Title: BCOR-RARA (BCL6 corepressor/retinoic acid receptor alpha fusion protein), Homo sapiens

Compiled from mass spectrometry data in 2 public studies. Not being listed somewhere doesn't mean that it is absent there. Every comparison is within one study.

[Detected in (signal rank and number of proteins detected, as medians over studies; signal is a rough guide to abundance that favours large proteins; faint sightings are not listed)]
MAST109 cells | #4100 of 8700 (1 study)
KCNR cells | #4200 of 8700 (1 study)
Mast97 cells | #4200 of 8700 (1 study)
MCF7 cells | #5100 of 8300 (1 study)